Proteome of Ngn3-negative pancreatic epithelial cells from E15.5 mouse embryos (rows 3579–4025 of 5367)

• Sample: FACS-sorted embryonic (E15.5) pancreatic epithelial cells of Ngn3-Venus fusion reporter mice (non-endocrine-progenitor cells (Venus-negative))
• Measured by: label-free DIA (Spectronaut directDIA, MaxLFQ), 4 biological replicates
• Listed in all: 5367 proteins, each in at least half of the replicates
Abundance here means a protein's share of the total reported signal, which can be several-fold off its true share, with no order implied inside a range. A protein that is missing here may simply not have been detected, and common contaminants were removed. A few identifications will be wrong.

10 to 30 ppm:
• 2410004B18Rik
• Aasdhppt
• Aatf
• Abcb7
• Abhd10
• Abitram
• Acot2
• Acox1
• Acsl3
• Acsl4
• Actr10
• Acy3
• Agfg1
• Agl
• Ago2
• Akr1c12
• Akt2
• Alg5
• Ank2
• Ankrd52
• Ano6
• Anxa13
• Ap1g2
• Ap1s1
• Ap3m1
• Apaf1
• Araf
• Arb2a
• Arfgef2
• Arg1
• Arhgap17
• Arid2
• Arih2
• Arl14ep
• Arl6
• Armc6
• Ascc1
• Atad2
• Atm
• Atp2c1
• Atp6ap1
• Atp6v1h
• Aurkb
• Bacc1
• Bag4
• Baz2b
• Brd1
• Brd2
• Brd3
• Bsdc1
• Cacna2d1
• Camk1d
• Camk2g
• Carnmt1
• Casp8
• Cbx8
• Ccdc47
• Ccdc88c
• Ccnd1
• Cd151
• Cdkn1b
• Cetn3
• Cfap20
• Cfap36
• Chaf1a
• Chaf1b
• Chd1l
• Chd8
• Chga
• Chst2
• Chtf8
• Ciao3
• Cisd3
• Cmas
• Cnot3
• Cog1
• Cog6
• Cog7
• Cog8
• Commd4
• Copz2
• Coq7
• Cpm
• Cpn1
• Cpne3
• Csnk1g2
• Cux1
• Dach1
• Dap3
• Dcx
• Ddx10
• Ddx54
• Dennd4c
• Dgcr8
• Dhrs13
• Dnajb12
• Dnajc5
• Dock7
• Dtnb
• Dusp12
• Ece1
• Eea1
• Eef2k
• Eif2ak2
• Eif4g3
• Elmod2
• Emc10
• Emc3
• Emg1
• Enpp5
• ENSEMBL:ENSBTAP00000031900, taurus) 121 kDa protein
• Epb41l2
• Epb41l5
• Eps15
• Erg28
• Eri3
• Esrp1
• Esyt2
• Exoc5
• Exosc7
• Ezh2
• Fam76b
• Fam91a1
• Fam98c
• Fbxo21
• Fbxo3
• Fkbp7
• Flot2
• Foxa2
• Fstl1
• Fut11
• Fyttd1
• Galc
• Gclc
• Gemin4
• Gemin8
• Ggct
• Ggps1
• Gid8
• Gipc1
• Glb1
• Glyr1
• Gnaq
• Gng12
• Gnl1
• Golga7
• Gprc5c
• Gpx2
• Grcc10
• Gstm7
• Gtf2a2
• Gtf3c3
• Gtf3c5
• Gys1
• Hdac3
• Hgsnat
• Hk1
• Hmbox1
• Homer3
• Hsdl2
• Hspa12b
• Ifrd2
• Igf1r
• Ints2
• Ints8
• Ipo8
• Irs2
• Itch
• Iws1
• Jmy
• Kcmf1
• Kif13b
• Kif20a
• Kif4
• Klhdc4
• Kpna2
• Kri1
• Larp7
• Lars2
• Ldb1
• Lgalsl
• Lmcd1
• LRWD1
• Luc7l3
• Ly6g6c
• Lysmd2
• Man1b1
• Man2c1
• Mapk13
• Marchf5
• Matn4
• Med9
• Melk
• Mettl6
• Mgat1
• MGI:1913456
• MGI:1925771
• Mgme1
• Misp
• Mob2
• Mpg
• Mphosph8
• Mprip
• Mre11
• Mrpl11
• Mrpl23
• Mrps24
• Mrps27
• Mrps30
• Mrps31
• Mrps5
• Msi1
• Mtfr1l
• Myo1e
• Myo5c
• Myof
• Naa35
• Nab2
• Naglu
• Nat10
• Ndc1
• Ndc80
• Nde1
• Ndrg3
• Neu1
• Nfic
• Nkiras2
• Nol10
• Nol4l
• Nop53
• Nosip
• Noxa1
• Nr2f2
• Nsd2
• Nt5c3a
• Nudt7
• Nufip1
• Ocln
• Ogfod3
• Oplah
• Orc2
• Ormdl2
• Otud3
• Oxr1
• P10404, MLV-related proviral Env polyprotein
• Pak1ip1
• Pak4
• Pals1
• Papola
• Pbx1
• Pbxip1
• Pcf11
• Pcif1
• Pcsk2
• Pdgfrb
• Pdlim7
• Pdzd11
• Pdzrn3
• Pex14
• Phf10
• Phldb1
• Pi4k2a
• Pi4kb
• Pick1
• Pigu
• Pkd2
• Pla2g15
• Plcb3
• Plk1
• Pnpt1
• Pof1b
• Pogz
• Pola1
• Polb
• Pole3
• Pole4
• Polr1b
• Polr1d
• Polr1e
• Polr3a
• Polr3c
• Pomp
• Pop1
• Ppfibp1
• Ppil2
• Ppm1f
• Ppm1h
• Ppp1r21
• Ppp1r9b
• Ppp2r5e
• Ppp4r1
• Ppp6r1
• Prkdc
• Prpf18
• Prpf39
• Ptpn9
• Ptpra
• Pus10
• Pwp2
• Pycard
• Qser1
• R3hcc1
• Rab33b
• Rab3gap1
• Rad1
• Ranbp9
• Rbm26
• Rbp4
• Rcl1
• Rdh13
• Rfc1
• Rfx3
• Rgl3
• Ric8a
• Rint1
• Rnf113a2
• Rp2
• Rufy1
• Samd4b
• Selenot
• Senp3
• Senp8
• Septin10
• Serinc1
• Setd3
• Setd7
• Sh2d4a
• Shc1
• Sirt5
• Skic2
• Slc16a1
• Slc25a12
• Slc25a22
• Slc27a3
• Slc28a3
• Slc35c1
• Slc35e1
• Slc44a1
• Slc4a1
• Slmap
• Smap
• Smap1
• Smim13
• Snip1
• Soat1
• Sox9
• Spart
• Spats2
• Spc24
• Sphk2
• Sptlc1
• Srbd1
• Srpra
• St6galnac2
• Stam2
• Stambp
• Stat1
• Stim1
• Stim2
• Stx16
• Stx5
• Stxbp1
• Sugp1
• Sun1
• Suox
• Supt7l
• Surf6
• Szrd1
• Taf5
• Taf9
• Taok2
• Tarbp1
• Tasor
• Tbc1d17
• Tbc1d2b
• Tbc1d4
• Tbcd
• Tdrd3
• Ten1
• Terf2
• Tgoln1
• Thap11
• Timeless
• Tjp3
• Tlk1
• Tm2d3
• Tmem231
• Tmem30a
• Tmem97
• Tmem9b
• Tmsb15b2
• Tnpo2
• Tns1
• Topbp1
• Tor1b
• Tpbg
• Tpk1
• Trim44
• Trmt10c
• Trmu
• Trub1
• Ttc38
• Ttc39a
• Tubgcp2
• Tubgcp3
• Tulp3
• Tusc3
• Uap1l1
• Ube2g2
• Ube3c
• Ublcp1
• Ubr5
• Uevld
• Ugt8
• Upf2
• Uprt
• Uqcc1
• Uri1
• Usp3
• Usp4
• Utp15
• Uxs1
• Vamp7
• Vcpkmt
• Vill
• Virma
• Vma21
• Vma22
• Vps45
• Vps51
• Vwa5b2
• Washc1
• Wdr3
• Wdr48
• Wrnip1
• Wwox
• Xrcc1
• Xylb
• Yif1a
• Yif1b
• Ythdc1
• Zc2hc1a
• Zc3h18
• Znf512
• Znf622
• Znf687
• Zwilch